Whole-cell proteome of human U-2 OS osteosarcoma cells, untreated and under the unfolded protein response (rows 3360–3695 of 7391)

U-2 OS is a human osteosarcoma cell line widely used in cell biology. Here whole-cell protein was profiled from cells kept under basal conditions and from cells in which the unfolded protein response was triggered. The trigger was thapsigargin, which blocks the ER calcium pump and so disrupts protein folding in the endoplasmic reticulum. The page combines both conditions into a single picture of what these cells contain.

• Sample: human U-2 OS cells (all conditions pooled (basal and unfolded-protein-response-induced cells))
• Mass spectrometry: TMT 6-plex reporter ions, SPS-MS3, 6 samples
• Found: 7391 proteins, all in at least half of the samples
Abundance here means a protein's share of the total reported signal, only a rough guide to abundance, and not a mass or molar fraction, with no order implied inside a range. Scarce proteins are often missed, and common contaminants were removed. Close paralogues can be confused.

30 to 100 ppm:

| gene | protein |
| --- | --- |
| ABAT | 4-aminobutyrate aminotransferase, mitochondrial |
| ABT1 | Activator of basal transcription 1 |
| ADAM17 | Disintegrin and metalloproteinase domain-containing protein 17 |
| ADNP2 | Activity-dependent neuroprotector homeobox protein 2 |
| AFF4 | AF4/FMR2 family member 4 |
| ALG9 | Alpha-1,2-mannosyltransferase ALG9 |
| AMDHD2 | N-acetylglucosamine-6-phosphate deacetylase |
| AMIGO2 | Amphoterin-induced protein 2 |
| ANKRD44 | Serine/threonine-protein phosphatase 6 regulatory ankyrin repeat subunit B |
| ANKRD50 | Ankyrin repeat domain-containing protein 50 |
| AP2S1 | AP-2 complex subunit sigma |
| AP3S1 | AP-3 complex subunit sigma-1 |
| APBB2 | Amyloid beta precursor protein binding family B member 2 |
| ARAP3 | Arf-GAP with Rho-GAP domain, ANK repeat and PH domain-containing protein 3 |
| ARF6 | ADP-ribosylation factor 6 |
| ARFIP1 | Arfaptin-1 |
| ARMC10 | Armadillo repeat-containing protein 10 |
| ARMC6 | Armadillo repeat-containing protein 6 |
| ARMH3 | Armadillo-like helical domain-containing protein 3 |
| ARPC5 | Actin-related protein 2/3 complex subunit 5 |
| ARPC5L | Actin-related protein 2/3 complex subunit 5-like protein |
| ARPIN | Arpin |
| ATG5 | Autophagy protein 5 |
| ATP5F1D | ATP synthase F(1) complex subunit delta, mitochondrial |
| ATP5PF | ATP synthase peripheral stalk subunit F6, mitochondrial |
| AURKB | Aurora kinase B |
| BABAM1 | BRISC and BRCA1-A complex member 1 |
| BABAM2 | BRISC and BRCA1-A complex member 2 |
| BCAS3 | BCAS3 microtubule associated cell migration factor |
| BLM | RecQ-like DNA helicase BLM |
| BRI3BP | BRI3-binding protein |
| BRIP1 | Fanconi anemia group J protein |
| BUD23 | 18S rRNA (guanine-N(7))-methyltransferase |
| C1orf50 | Uncharacterized protein C1orf50 |
| C6orf89 | Bombesin receptor-activated protein C6orf89 |
| CAPN7 | Calpain-7 |
| CASC3 | Protein CASC3 |
| CASP4 | Caspase-4 |
| CBR3 | Carbonyl reductase [NADPH] 3 |
| CBX2 | Chromobox protein homolog 2 |
| CCDC186 | Coiled-coil domain-containing protein 186 |
| CCDC91 | Coiled-coil domain-containing protein 91 |
| CCNB2 | G2/mitotic-specific cyclin-B2 |
| CD151 | CD151 antigen |
| CDC42BPA | Serine/threonine-protein kinase MRCK alpha |
| CDK9 | Cyclin-dependent kinase 9 |
| CEP250 | Centrosome-associated protein CEP250 |
| CGGBP1 | CGG triplet repeat-binding protein 1 |
| CHM | Rab proteins geranylgeranyltransferase component A 1 |
| CHMP1A | Charged multivesicular body protein 1a |
| CHMP3 | Charged multivesicular body protein 3 |
| CHMP7 | Charged multivesicular body protein 7 |
| CISD1 | CDGSH iron-sulfur domain-containing protein 1 |
| CLP1 | Polyribonucleotide 5'-hydroxyl-kinase Clp1 |
| CLU | Clusterin |
| CNOT2 | CCR4-NOT transcription complex subunit 2 |
| COL6A3 | Collagen alpha-3(VI) chain |
| COMMD1 | COMM domain-containing protein 1 |
| COX5A | Cytochrome c oxidase subunit 5A, mitochondrial |
| COX7A2L | Cytochrome c oxidase subunit 7A2-like, mitochondrial |
| CREB1 | Cyclic AMP-responsive element-binding protein 1 |
| CTH | Cystathionine gamma-lyase |
| CUL7 | Cullin-7 |
| CUX1 | Homeobox protein cut-like 1 |
| CWC27 | Spliceosome-associated protein CWC27 homolog |
| CWF19L2 | CWF19-like protein 2 |
| CXorf38 | Uncharacterized protein CXorf38 |
| CYB5B | Cytochrome b5 type B |
| DAGLB | Diacylglycerol lipase-beta |
| DAXX | Death domain-associated protein 6 |
| DCAF6 | DDB1- and CUL4-associated factor 6 |
| DCTN3 | Dynactin subunit 3 |
| DGKZ | Diacylglycerol kinase zeta |
| DHCR24 | Delta(24)-sterol reductase |
| DIMT1 | Dimethyladenosine transferase |
| DNPH1 | 5-hydroxymethyl-dUMP N-hydrolase |
| DNTTIP1 | Deoxynucleotidyltransferase terminal-interacting protein 1 |
| DOCK10 | Dedicator of cytokinesis protein 10 |
| EGFR | Epidermal growth factor receptor |
| ENPP4 | Bis(5'-adenosyl)-triphosphatase ENPP4 |
| EPS8 | Epidermal growth factor receptor kinase substrate 8 |
| ERI1 | 3'-5' exoribonuclease 1 |
| EXOSC8 | Exosome complex component RRP43 |
| FAHD1 | Oxaloacetate tautomerase FAHD1, mitochondrial |
| FAU | Ubiquitin-like FUBI-ribosomal protein eS30 fusion protein |
| FBXO28 | F-box only protein 28 |
| FBXO30 | F-box only protein 30 |
| FDFT1 | Squalene synthase |
| FERMT1 | Fermitin family homolog 1 |
| FKBP14 | Peptidyl-prolyl cis-trans isomerase FKBP14 |
| FKBP2 | Peptidyl-prolyl cis-trans isomerase FKBP2 |
| FLAD1 | FAD synthase |
| FMNL3 | Formin-like protein 3 |
| FNBP1 | Formin-binding protein 1 |
| FOSL2 | Fos-related antigen 2 |
| FOXRED1 | FAD-dependent oxidoreductase domain-containing protein 1 |
| FRMD6 | FERM domain-containing protein 6 |
| FUT8 | Alpha-(1,6)-fucosyltransferase |
| GADD45GIP1 | Large ribosomal subunit protein mL64 |
| GCA | Grancalcin |
| GCLM | Glutamate--cysteine ligase regulatory subunit |
| GET4 | Golgi to ER traffic protein 4 homolog |
| GID8 | Glucose-induced degradation protein 8 homolog |
| GINS1 | DNA replication complex GINS protein PSF1 |
| GLB1 | Beta-galactosidase |
| GNAO1 | Guanine nucleotide-binding protein G(o) subunit alpha |
| GNB1L | Guanine nucleotide-binding protein subunit beta-like protein 1 |
| GNPNAT1 | Glucosamine 6-phosphate N-acetyltransferase |
| GPR107 | Protein GPR107 |
| GRB10 | Growth factor receptor-bound protein 10 |
| GTF2B | Transcription initiation factor IIB |
| GTF2E1 | General transcription factor IIE subunit 1 |
| H1-2 | Histone H1.2 |
| H2AX | Histone H2AX |
| HAUS1 | HAUS augmin-like complex subunit 1 |
| HAX1 | HCLS1-associated protein X-1 |
| HDAC1 | Histone deacetylase 1 |
| HEMK2 | Methyltransferase HEMK2 |
| HERC1 | Probable E3 ubiquitin-protein ligase HERC1 |
| HINT2 | Adenosine 5'-monophosphoramidase HINT2 |
| HIRA | Protein HIRA |
| HJURP | Holliday junction recognition protein |
| ID1 | DNA-binding protein inhibitor ID-1 |
| IDH3G | Isocitrate dehydrogenase [NAD] subunit gamma, mitochondrial |
| IDI1 | Isopentenyl-diphosphate Delta-isomerase 1 |
| IFT27 | Intraflagellar transport protein 27 homolog |
| IKBKB | Inhibitor of nuclear factor kappa-B kinase subunit beta |
| INPP1 | Inositol polyphosphate 1-phosphatase |
| INPP4A | Inositol polyphosphate-4-phosphatase type I A |
| INTS11 | Integrator complex subunit 11 |
| IRS1 | Insulin receptor substrate 1 |
| JMJD6 | Bifunctional arginine demethylase and lysyl-hydroxylase JMJD6 |
| JPT1 | Jupiter microtubule associated homolog 1 |
| JUP | Junction plakoglobin |
| KCNAB2 | Voltage-gated potassium channel subunit beta-2 |
| KDM5A | Lysine-specific demethylase 5A |
| KGD4 | Alpha-ketoglutarate dehydrogenase component 4 |
| KHDC4 | KH homology domain-containing protein 4 |
| KIAA2013 | Uncharacterized protein KIAA2013 |
| KIDINS220 | Kinase D-interacting substrate of 220 kDa |
| LGALSL | Galectin-related protein |
| LIAS | Lipoyl synthase, mitochondrial |
| LMF2 | Lipase maturation factor 2 |
| LNPEP | Leucyl-cystinyl aminopeptidase |
| LOXL2 | Lysyl oxidase homolog 2 |
| LRRC42 | Leucine-rich repeat-containing protein 42 |
| LRRC8A | Volume-regulated anion channel subunit LRRC8A |
| LRRFIP2 | Leucine-rich repeat flightless-interacting protein 2 |
| LSM14A | Protein LSM14 homolog A |
| LSM7 | U6 snRNA-associated Sm-like protein LSm7 |
| LSR | Lipolysis-stimulated lipoprotein receptor |
| MAGOH | Protein mago nashi homolog |
| MAP3K7 | Mitogen-activated protein kinase kinase kinase 7 |
| MASTL | Serine/threonine-protein kinase greatwall |
| MB21D2 | Nucleotidyltransferase MB21D2 |
| MELK | Maternal embryonic leucine zipper kinase |
| MEN1 | Menin |
| METTL26 | Methyltransferase-like 26 |
| MICU1 | Calcium uptake protein 1, mitochondrial |
| MIX23 | Protein MIX23 |
| MMTAG2 | Multiple myeloma tumor-associated protein 2 |
| MOCOS | Molybdenum cofactor sulfurase |
| MRI1 | Methylthioribose-1-phosphate isomerase |
| MRPL10 | Large ribosomal subunit protein uL10m |
| MRPL17 | Large ribosomal subunit protein bL17m |
| MRPL20 | Large ribosomal subunit protein bL20m |
| MRPL22 | Large ribosomal subunit protein uL22m |
| MRPL23 | Large ribosomal subunit protein uL23m |
| MRPL32 | Large ribosomal subunit protein bL32m |
| MRPL45 | Large ribosomal subunit protein mL45 |
| MRPL46 | Large ribosomal subunit protein mL46 |
| MRPL49 | Large ribosomal subunit protein mL49 |
| MRPS18B | Small ribosomal subunit protein mS40 |
| MRPS26 | Small ribosomal subunit protein mS26 |
| MRPS35 | Small ribosomal subunit protein mS35 |
| MTPN | Myotrophin |
| MXRA7 | Matrix-remodeling-associated protein 7 |
| MXRA8 | Matrix remodeling-associated protein 8 |
| MYD88 | Myeloid differentiation primary response protein MyD88 |
| MYLK | Myosin light chain kinase, smooth muscle |
| MYORG | Myogenesis-regulating glycosidase |
| N4BP1 | NEDD4-binding protein 1 |
| NAA40 | N-alpha-acetyltransferase 40 |
| NAB2 | NGFI-A-binding protein 2 |
| NANP | N-acylneuraminate-9-phosphatase |
| NBEAL1 | Neurobeachin-like protein 1 |
| NCAM1 | Neural cell adhesion molecule 1 |
| NCBP2 | Nuclear cap-binding protein subunit 2 |
| NDST1 | Bifunctional heparan sulfate N-deacetylase/N-sulfotransferase 1 |
| NDUFA4 | Cytochrome c oxidase subunit NDUFA4 |
| NDUFA5 | NADH dehydrogenase [ubiquinone] 1 alpha subcomplex subunit 5 |
| NDUFA6 | NADH dehydrogenase [ubiquinone] 1 alpha subcomplex subunit 6 |
| NDUFB5 | NADH dehydrogenase [ubiquinone] 1 beta subcomplex subunit 5, mitochondrial |
| NDUFB9 | NADH dehydrogenase [ubiquinone] 1 beta subcomplex subunit 9 |
| NECAP2 | Adaptin ear-binding coat-associated protein 2 |
| NELFB | Negative elongation factor B |
| NFKBIB | NF-kappa-B inhibitor beta |
| NFYB | Nuclear transcription factor Y subunit beta |
| NIP7 | 60S ribosome subunit biogenesis protein NIP7 homolog |
| NOP53 | Ribosome biogenesis protein NOP53 |
| NOP9 | Nucleolar protein 9 |
| NRBF2 | Nuclear receptor-binding factor 2 |
| NTMT1 | N-terminal Xaa-Pro-Lys N-methyltransferase 1 |
| NUDT3 | Diphosphoinositol polyphosphate phosphohydrolase 1 |
| NUTF2 | Nuclear transport factor 2 |
| OARD1 | ADP-ribose glycohydrolase OARD1 |
| OAS3 | 2'-5'-oligoadenylate synthase 3 |
| OBI1 | ORC ubiquitin ligase 1 |
| OCRL | Inositol polyphosphate 5-phosphatase OCRL |
| ORC4 | Origin recognition complex subunit 4 |
| OS9 | Protein OS-9 |
| OSBPL3 | Oxysterol-binding protein-related protein 3 |
| OXA1L | Mitochondrial inner membrane protein OXA1L |
| OXSM | 3-oxoacyl-[acyl-carrier-protein] synthase, mitochondrial |
| P3H2 | Prolyl 3-hydroxylase 2 |
| PAIP2 | Polyadenylate-binding protein-interacting protein 2 |
| PARVG | Gamma-parvin |
| PAXX | Protein PAXX |
| PEA15 | Astrocytic phosphoprotein PEA-15 |
| PEX14 | Peroxisomal membrane protein PEX14 |
| PITHD1 | PITH domain-containing protein 1 |
| PKIB | cAMP-dependent protein kinase inhibitor beta |
| PLEKHG3 | Pleckstrin homology domain-containing family G member 3 |
| PLSCR1 | Phospholipid scramblase 1 |
| PNMA1 | Paraneoplastic antigen Ma1 |
| PODXL | Podocalyxin |
| POLR3D | DNA-directed RNA polymerase III subunit RPC4 |
| PPIL1 | Peptidyl-prolyl cis-trans isomerase-like 1 |
| PPP6R2 | Serine/threonine-protein phosphatase 6 regulatory subunit 2 |
| PROCR | Endothelial protein C receptor |
| PSMB10 | Proteasome subunit beta type-10 |
| PSMD10 | 26S proteasome non-ATPase regulatory subunit 10 |
| PTBP3 | Polypyrimidine tract-binding protein 3 |
| PVR | Poliovirus receptor |
| PXDN | Peroxidasin homolog |
| RAB31 | Ras-related protein Rab-31 |
| RAB32 | Ras-related protein Rab-32 |
| RAB4A | Ras-related protein Rab-4A |
| RAB5B | Ras-related protein Rab-5B |
| RABGGTB | Geranylgeranyl transferase type-2 subunit beta |
| RAD23A | UV excision repair protein RAD23 homolog A |
| RAD51AP1 | RAD51-associated protein 1 |
| RALA | Ras-related protein Ral-A |
| RARS2 | Probable arginine--tRNA ligase, mitochondrial |
| RASA4B | Ras GTPase-activating protein 4B |
| RASAL2 | Ras GTPase-activating protein nGAP |
| RBM15B | Putative RNA-binding protein 15B |
| RCOR1 | REST corepressor 1 |
| RECQL5 | ATP-dependent DNA helicase Q5 |
| RMND1 | Required for meiotic nuclear division protein 1 homolog |
| RNASEH2B | Ribonuclease H2 subunit B |
| RPE | Ribulose-phosphate 3-epimerase |
| RPF2 | Ribosome production factor 2 homolog |
| RPL35 | Large ribosomal subunit protein uL29 |
| RPL36A | Large ribosomal subunit protein eL42 |
| RPP25L | Ribonuclease P protein subunit p25-like protein |
| RPS27A | Ubiquitin-ribosomal protein eS31 fusion protein |
| RTCA | RNA 3'-terminal phosphate cyclase |
| RUFY3 | Protein RUFY3 |
| RWDD1 | RWD domain-containing protein 1 |
| S100A11 | Protein S100-A11 |
| SAMD4B | Protein Smaug homolog 2 |
| SCAF1 | Splicing factor, arginine/serine-rich 19 |
| SCARF2 | Scavenger receptor class F member 2 |
| SCFD2 | Sec1 family domain-containing protein 2 |
| SCPEP1 | Retinoid-inducible serine carboxypeptidase |
| SDE2 | Splicing regulator SDE2 |
| SDHB | Succinate dehydrogenase [ubiquinone] iron-sulfur subunit, mitochondrial |
| SENP1 | Sentrin-specific protease 1 |
| SETD7 | Histone-lysine N-methyltransferase SETD7 |
| SF3A2 | Splicing factor 3A subunit 2 |
| SH3BGRL3 | SH3 domain-binding glutamic acid-rich-like protein 3 |
| SMARCB1 | SWI/SNF-related matrix-associated actin-dependent regulator of chromatin subfamily B member 1 |
| SMG9 | Nonsense-mediated mRNA decay factor SMG9 |
| SMIM12 | Small integral membrane protein 12 |
| SNRPB | Small nuclear ribonucleoprotein-associated proteins B and B' |
| SNX15 | Sorting nexin-15 |
| SOS1 | Son of sevenless homolog 1 |
| SP100 | Nuclear autoantigen Sp-100 |
| SPCS3 | Signal peptidase complex subunit 3 |
| SPRYD7 | SPRY domain-containing protein 7 |
| SRSF7 | Serine/arginine-rich splicing factor 7 |
| SRXN1 | Sulfiredoxin-1 |
| STK24 | Serine/threonine-protein kinase 24 |
| STX12 | Syntaxin-12 |
| STX18 | Syntaxin-18 |
| STXBP6 | Syntaxin-binding protein 6 |
| SYF2 | Pre-mRNA-splicing factor SYF2 |
| TAB1 | TGF-beta-activated kinase 1 and MAP3K7-binding protein 1 |
| TAF15 | TATA-binding protein-associated factor 2N |
| TAF2 | Transcription initiation factor TFIID subunit 2 |
| TANC1 | Protein TANC1 |
| TAP2 | Antigen peptide transporter 2 |
| TCF12 | Transcription factor 12 |
| TDP1 | Tyrosyl-DNA phosphodiesterase 1 |
| THAP12 | 52 kDa repressor of the inhibitor of the protein kinase |
| TIA1 | Cytotoxic granule associated RNA binding protein TIA1 |
| TIMM21 | Mitochondrial import inner membrane translocase subunit Tim21 |
| TJAP1 | Tight junction-associated protein 1 |
| TM9SF2 | Transmembrane 9 superfamily member 2 |
| TMEM109 | Voltage-gated monoatomic cation channel TMEM109 |
| TNPO2 | Transportin-2 |
| TOR1B | Torsin-1B |
| TRAF2 | TNF receptor-associated factor 2 |
| TRIM27 | Zinc finger protein RFP |
| TRIM3 | Tripartite motif-containing protein 3 |
| TXNDC17 | Thioredoxin domain-containing protein 17 |
| UBE2D1 | Ubiquitin-conjugating enzyme E2 D1 |
| UBL5 | Ubiquitin-like protein 5 |
| UFM1 | Ubiquitin-fold modifier 1 |
| UIMC1 | BRCA1-A complex subunit RAP80 |
| UNK | RING finger protein unkempt homolog |
| USP22 | Ubiquitin carboxyl-terminal hydrolase 22 |
| VAV2 | Guanine nucleotide exchange factor VAV2 |
| VPS25 | Vacuolar protein-sorting-associated protein 25 |
| VPS35L | VPS35 endosomal protein-sorting factor-like |
| VPS36 | Vacuolar protein-sorting-associated protein 36 |
| VPS41 | Vacuolar protein sorting-associated protein 41 homolog |
| VWA8 | von Willebrand factor A domain-containing protein 8 |
| WAC | WW domain-containing adapter protein with coiled-coil |
| WASHC2A | WASH complex subunit 2A |
| WDCP | WD repeat and coiled-coil-containing protein |
| WDR4 | tRNA (guanine-N(7)-)-methyltransferase non-catalytic subunit WDR4 |
| WDR62 | WD repeat-containing protein 62 |
| WRN | Bifunctional 3'-5' exonuclease/ATP-dependent helicase WRN |
| ZBTB10 | Zinc finger and BTB domain-containing protein 10 |
| ZFAND2B | AN1-type zinc finger protein 2B |
| ZFC3H1 | Zinc finger C3H1 domain-containing protein |
| ZFP91 | E3 ubiquitin-protein ligase ZFP91 |
| ZFYVE19 | Abscission/NoCut checkpoint regulator |
| ZNF143 | Zinc finger protein 143 |
| ZNF22 | Zinc finger protein 22 |
| ZNF281 | Zinc finger protein 281 |
| ZNF316 | Zinc finger protein 316 |
| ZNF532 | Zinc finger protein 532 |
| ZNF608 | Zinc finger protein 608 |